## Protein content of human peripheral blood leukocytes from healthy donors after red cell lysis and room-temperature incubation (1 to 241 of 6524)

Blood from healthy adult donors was collected in EDTA, its red cells were lysed, and the remaining white cells were pelleted and held at room temperature before lysis and protein digestion. These donors served as controls in a study of psoriasis, a Th1/Th17-driven skin disease with systemic inflammation and raised cardiovascular risk. Neutrophils make up most of the circulating white cells, with lymphocytes, monocytes, eosinophils and some platelets also present.

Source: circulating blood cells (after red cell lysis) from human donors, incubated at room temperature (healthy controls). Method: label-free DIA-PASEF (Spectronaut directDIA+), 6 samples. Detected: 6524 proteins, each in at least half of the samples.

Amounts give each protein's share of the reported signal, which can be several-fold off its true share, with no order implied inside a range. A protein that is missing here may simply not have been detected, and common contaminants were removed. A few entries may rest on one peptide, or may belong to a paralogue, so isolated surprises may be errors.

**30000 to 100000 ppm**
Actin, cytoplasmic 1 (ACTB).

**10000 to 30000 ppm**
Azurocidin (AZU1); Glyceraldehyde-3-phosphate dehydrogenase (GAPDH); Histone H1.4 (H1-4); Histone H4 (H4C1); Hemoglobin subunit beta (HBB); Lactotransferrin (LTF); Myeloperoxidase (MPO); Protein S100-A8 (S100A8); Vimentin (VIM).

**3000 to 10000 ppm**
Actin, aortic smooth muscle (ACTA2); Alpha-actinin-1 (ACTN1); Albumin (ALB); Fructose-bisphosphate aldolase A (ALDOA); Annexin A1 (ANXA1); Annexin A3 (ANXA3); Bactericidal permeability-increasing protein (BPI); Cathelicidin antimicrobial peptide (CAMP); Adenylyl cyclase-associated protein 1 (CAP1); Catalase (CAT); Cell division control protein 42 homolog (CDC42); Coronin-1A (CORO1A); Cathepsin G (CTSG); Neutrophil defensin 1 (DEFA1); Neutrophil elastase (ELANE); Alpha-enolase (ENO1); Filamin-A (FLNA); Grancalcin (GCA); Gelsolin (GSN); Glutathione S-transferase P (GSTP1); Histone H1.2 (H1-2); Histone H1.5 (H1-5); Histone H2B type 1-J (H2BC11/H2BC17/H2BC3/…); Histone H2B type 1-K (H2BC12/H2BC12L/H2BC5/…); Hemoglobin subunit alpha (HBA1); Hemoglobin subunit delta (HBD); Integrin alpha-M (ITGAM); Neutrophil gelatinase-associated lipocalin (LCN2); Plastin-2 (LCP1); L-lactate dehydrogenase A chain (LDHA).
Lysozyme C (LYZ); Matrix metalloproteinase-9 (MMP9); Myeloid cell nuclear differentiation antigen (MNDA); Moesin (MSN); Myosin-9 (MYH9); Myosin light polypeptide 6 (MYL6); Profilin-1 (PFN1); 6-phosphogluconate dehydrogenase, decarboxylating (PGD); Phosphoglycerate kinase 1 (PGK1); Pyruvate kinase (PKM); Peptidyl-prolyl cis-trans isomerase A (PPIA); Myeloblastin (PRTN3); Rac family small GTPase 2 (RAC2); Ras-related protein Rap-1b (RAP1B); Radixin (RDX); Transforming protein RhoA (RHOA); Eosinophil cationic protein (RNASE3); Ubiquitin-ribosomal protein eS31 fusion protein (RPS27A); Protein S100-A11 (S100A11); Protein S100-P (S100P); Transaldolase (TALDO1); Talin-1 (TLN1); Triosephosphate isomerase (TPI1); Tropomyosin alpha-4 chain (TPM4); 14-3-3 protein zeta/delta (YWHAZ).

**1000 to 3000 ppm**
Beta-actin-like protein 2 (ACTBL2); Alpha-actinin-3 (ACTN3); Alpha-actinin-4 (ACTN4); Actin-related protein 2 (ACTR2); Actin-related protein 3 (ACTR3); Cytosolic 10-formyltetrahydrofolate dehydrogenase (ALDH1L1); Annexin A5 (ANXA5); Annexin A6 (ANXA6); Adipocyte plasma membrane-associated protein (APMAP); Rho GDP-dissociation inhibitor 2 (ARHGDIB); Actin-related protein 2/3 complex subunit 2 (ARPC2); Actin-related protein 2/3 complex subunit 4 (ARPC4); Actin-related protein 2/3 complex subunit 5 (ARPC5).
Brain acid soluble protein 1 (BASP1); Uncharacterized protein C10orf67, mitochondrial (C10orf67); Carbonic anhydrase 1 (CA1); Voltage-dependent T-type calcium channel subunit alpha-1G (CACNA1G); Calmodulin-1 (CALM1/CALM2/CALM3); Calreticulin (CALR); Macrophage-capping protein (CAPG); F-actin-capping protein subunit alpha-2 (CAPZA2); F-actin-capping protein subunit beta (CAPZB); Cell adhesion molecule CEACAM1 (CEACAM1); Cofilin-1 (CFL1); Chloride intracellular channel protein 1 (CLIC1); Copine-3 (CPNE3).
NADPH oxidase 2 (CYBB); Elongation factor 1-alpha 1 (EEF1A1/EEF1A1P5); EF-hand domain-containing protein D2 (EFHD2); Fermitin family homolog 3 (FERMT3); Fibrinogen beta chain (FGB); Fibrinogen gamma chain (FGG); Glucose-6-phosphate 1-dehydrogenase (G6PD); Guanine nucleotide-binding protein G(i) subunit alpha-2 (GNAI2); Guanine nucleotide-binding protein G(I)/G(S)/G(T) subunit beta-1 (GNB1); Glucose-6-phosphate isomerase (GPI); Glutathione S-transferase omega-1 (GSTO1); Histone H3-7 (H3-7); High mobility group protein B1 (HMGB1).
High mobility group protein B2 (HMGB2); Heterogeneous nuclear ribonucleoproteins A2/B1 (HNRNPA2B1); Haptoglobin (HP); Heat shock protein HSP 90-alpha (HSP90AA1); Heat shock 70 kDa protein 1A (HSPA1A/HSPA1B); Heat shock cognate 71 kDa protein (HSPA8); Ras GTPase-activating-like protein IQGAP1 (IQGAP1); Integrin alpha-IIb (ITGA2B); Integrin beta-2 (ITGB2); L-lactate dehydrogenase B chain (LDHB); Lamin-B1 (LMNB1); Leukotriene A-4 hydrolase (LTA4H); Malate dehydrogenase, cytoplasmic (MDH1).
Malate dehydrogenase, mitochondrial (MDH2); Neutrophil collagenase (MMP8); Myosin regulatory light chain 12B (MYL12B/MYL12A); Neutrophil cytosol factor 2 (NCF2); Olfactomedin-4 (OLFM4); Protein disulfide-isomerase (P4HB); Protein-arginine deiminase type-4 (PADI4); Protein disulfide-isomerase A3 (PDIA3); Phosphoglycerate mutase 1 (PGAM1); Peroxiredoxin-1 (PRDX1); Peroxiredoxin-2 (PRDX2); Peroxiredoxin-5, mitochondrial (PRDX5); Peroxiredoxin-6 (PRDX6).
Prosaposin (PSAP); Proteasome activator complex subunit 1 (PSME1); Receptor-type tyrosine-protein phosphatase C (PTPRC); Glycogen phosphorylase, liver form (PYGL); Ras-related protein Rab-11B (RAB11B); Ras-related protein Rab-15 (RAB15); Ras-related protein Rab-27A (RAB27A); Ras-related protein Rab-7a (RAB7A); GTP-binding nuclear protein Ran (RAN); Resistin (RETN); Non-secretory ribonuclease (RNASE2); Protein S100-A4 (S100A4); Protein S100-A9 (S100A9).
Leukocyte elastase inhibitor (SERPINB1); SH3 domain-binding glutamic acid-rich-like protein 3 (SH3BGRL3); Band 3 anion transport protein (SLC4A1); Structural maintenance of chromosomes protein 2 (SMC2); Transgelin-2 (TAGLN2); Transketolase (TKT); Talin-2 (TLN2); Tropomyosin 3 (TPM3); Tubulin alpha-1B chain (TUBA1B); Thioredoxin (TXN); UTP--glucose-1-phosphate uridylyltransferase (UGP2); Vinculin (VCL); WD repeat-containing protein 1 (WDR1).
WD repeat-containing protein 86 (WDR86); 14-3-3 protein beta/alpha (YWHAB); 14-3-3 protein epsilon (YWHAE); Zyxin (ZYX).

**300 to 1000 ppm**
Adenylosuccinate synthetase isozyme 2 (ADSS2); Adenosylhomocysteinase (AHCY); Neuroblast differentiation-associated protein AHNAK (AHNAK); Adenylate kinase 2, mitochondrial (AK2); Acidic leucine-rich nuclear phosphoprotein 32 family member A (ANP32A); Annexin A11 (ANXA11); ADP-ribosylation factor (ARF1); Arginase-1 (ARG1); Rho GDP-dissociation inhibitor 1 (ARHGDIA); Actin-related protein 2/3 complex subunit 1B (ARPC1B); ATP synthase F(1) complex subunit alpha, mitochondrial (ATP5F1A); ATP synthase F(1) complex subunit beta, mitochondrial (ATP5F1B); Beta-2-microglobulin (B2M); Calnexin (CANX); Calpain-1 catalytic subunit (CAPN1); CD63 antigen (CD63); Chitotriosidase-1 (CHIT1); Calponin-2 (CNN2); Serine/threonine-protein phosphatase CPPED1 (CPPED1); Cysteine-rich secretory protein 3 (CRISP3); Citrate synthase, mitochondrial (CS); Cystatin-B (CSTB); D-dopachrome decarboxylase (DDT); Elongation factor 2 (EEF2).
Endoplasmic reticulum resident protein 29 (ERP29); Ezrin (EZR); Fermitin family homolog 1 (FERMT1); Fibrinogen alpha chain (FGA); Rab GDP dissociation inhibitor beta (GDI2); Golgi-associated plant pathogenesis-related protein 1 (GLIPR2); Glutathione reductase, mitochondrial (GSR); Histone H1.10 (H1-10); Histone H1.3 (H1-3); Hexokinase-3 (HK3); HLA class I histocompatibility antigen, C alpha chain (HLA-C); Non-histone chromosomal protein HMG-17 (HMGN2); Heterogeneous nuclear ribonucleoprotein A1 (HNRNPA1); Heterogeneous nuclear ribonucleoproteins C1/C2 (HNRNPC); Heterogeneous nuclear ribonucleoprotein K (HNRNPK); Heat shock protein HSP 90-beta (HSP90AB1); Endoplasmin (HSP90B1); Endoplasmic reticulum chaperone BiP (HSPA5); 10 kDa heat shock protein, mitochondrial (HSPE1); Integrin beta-3 (ITGB3); Lysosome-associated membrane glycoprotein 1 (LAMP1); Lysosome-associated membrane glycoprotein 2 (LAMP2); Core histone macro-H2A.1 (MACROH2A1); Nicotinamide phosphoribosyltransferase (NAMPT).
Neutrophil cytosol factor 4 (NCF4); Nucleoside diphosphate kinase (NME1-NME2); NPC intracellular cholesterol transporter 2 (NPC2); Protein-arginine deiminase type-2 (PADI2); Peptidylglycine alpha-amidating monooxygenase (PAM); Poly(rC)-binding protein 1 (PCBP1); Phospholipase B-like 1 (PLBD1); Purine nucleoside phosphorylase (PNP); Peptidyl-prolyl cis-trans isomerase B (PPIB); Serine/threonine-protein phosphatase PP1-beta catalytic subunit (PPP1CB); Glucosidase 2 subunit beta (PRKCSH); Proteasome activator complex subunit 2 (PSME2); Tyrosine-protein phosphatase non-receptor type 6 (PTPN6); Glycogen phosphorylase, brain form (PYGB); Ras-related protein Rab-5C (RAB5C); Ribonuclease inhibitor (RNH1); Serpin B10 (SERPINB10); Adapter SH3BGRL (SH3BGRL); Stress-induced-phosphoprotein 1 (STIP1); Stathmin (STMN1); Stomatin (STOM); Small ubiquitin-related modifier 3 (SUMO3); Thrombospondin-1 (THBS1); Thymosin beta-4 (TMSB4X).
Tubulin alpha-4A chain (TUBA4A); Ubiquitin-like modifier-activating enzyme 1 (UBA1); Ubiquitin-conjugating enzyme E2 D3 (UBE2D3/UBE2D2); Synaptic vesicle membrane protein VAT-1 homolog (VAT1); Transitional endoplasmic reticulum ATPase (VCP); X-ray repair cross-complementing protein 5 (XRCC5); Xylosyltransferase 1 (XYLT1); 14-3-3 protein gamma (YWHAG); 14-3-3 protein eta (YWHAH).

Neutrophil granule proteins rank very high, including lactotransferrin, myeloperoxidase, azurocidin, elastase, myeloblastin, cathepsin G, defensin 1, cathelicidin, MMP9 and lipocalin-2, alongside the calprotectin subunit S100A8. This fits neutrophils being the most numerous white cells in blood, and eosinophil cationic protein marks eosinophils. Haemoglobin chains and albumin probably come from leftover red cells and plasma that remain after lysis.